Mrps9 – Mitochondrial ribosomal protein S9 in Rattus norvegicus

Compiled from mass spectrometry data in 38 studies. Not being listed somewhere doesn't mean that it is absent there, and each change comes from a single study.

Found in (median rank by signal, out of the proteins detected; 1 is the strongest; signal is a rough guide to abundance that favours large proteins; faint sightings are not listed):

• R28 cells | no. 840 of 4200 (1 study)
• atrial cardiomyocytes | no. 1000 of 4400 (1 study)
• INS-1 cells | no. 1400 of 5000 (1 study)
• left ventricle | no. 1500 of 5400 (1 study)
• primitive heart tube | no. 1800 of 7100 (1 study)
• right ventricle | no. 1600 of 5300 (1 study)
• RCS cells | no. 1400 of 3400 (1 study)
• heart left ventricle | no. 1300 of 3300 (3 studies, 1200 to 1400)
• cardiomyocytes | no. 1500 of 4000 (3 studies, 1400 to 1600)
• left atrium | no. 1900 of 5600 (1 study)
• heart primordium | no. 2100 of 7200 (1 study)
• heart | no. 1700 of 4400 (5 studies, 1100 to 2200)
• INS-1E cells | no. 2000 of 6300 (2 studies, 1300 to 2700)
• right atrium | no. 2000 of 5700 (1 study)
• spinal cord | no. 2500 of 6700 (2 studies, 2000 to 3000)
• cultured neuronal cells | no. 2500 of 6300 (1 study)
• neurointermediate lobe of pituitary | no. 2800 of 7400 (2 studies, 2500 to 3100)
• NR8383 cells | no. 2600 of 6000 (1 study)
• thymus | no. 2100 of 3800 (1 study)
• cortical neurons | no. 2300 of 4700 (1 study)
• skeletal muscle | no. 2000 of 3400 (1 study)
• kidney | no. 2900 of 6500 (2 studies, 2000 to 3900)
• testis | no. 2900 of 5600 (1 study)
• PC12 cells | no. 2300 of 3600 (1 study)
• kidney tubules | no. 3100 of 5900 (1 study)
• astrocytes | no. 2500 of 3700 (1 study)
• frontal cortex | no. 3700 of 6700 (1 study)
• hippocampus | no. 4200 of 8500 (2 studies, 3200 to 5200)
• glomerulus | no. 3800 of 6200 (1 study)
• bone marrow mesenchymal stromal cells | no. 4200 of 7300 (1 study)

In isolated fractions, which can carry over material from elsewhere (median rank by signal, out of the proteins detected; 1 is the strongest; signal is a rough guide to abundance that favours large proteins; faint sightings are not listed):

• INS-1E cells, membranes | no. 1200 of 9300 (1 study)
• liver, microsomes | no. 1400 of 5400 (1 study)
• INS-1E cells, nucleus | no. 2700 of 9300 (1 study)

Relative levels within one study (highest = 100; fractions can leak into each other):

• kidney 100, skeletal muscle 93, testis 54, lung 30
• fractions of INS-1E cells: membranes 100, whole 37, nucleus 35

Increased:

• pregnancy (day 18 of gestation) vs non-pregnant — liver of adult female Wistar rats — 1.7-fold (n=7)

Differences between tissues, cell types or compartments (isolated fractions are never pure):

• cardiac fibroblasts vs cardiomyocytes — Rattus norvegicus — 2.3-fold lower (n=3)
• membrane fraction vs total lysate — Rattus norvegicus INS-1E cells — 2.2-fold higher (n=3)
• left atrium vs left ventricle — heart tissue of rats — 1.6-fold lower (n=3)
• lung vs kidney — Rattus norvegicus — 3.5-fold lower (n=4)
• right atrium vs right ventricle — heart tissue of rats — 1.5-fold lower (n=3)
• testis vs kidney — Rattus norvegicus — 1.8-fold lower (n=4)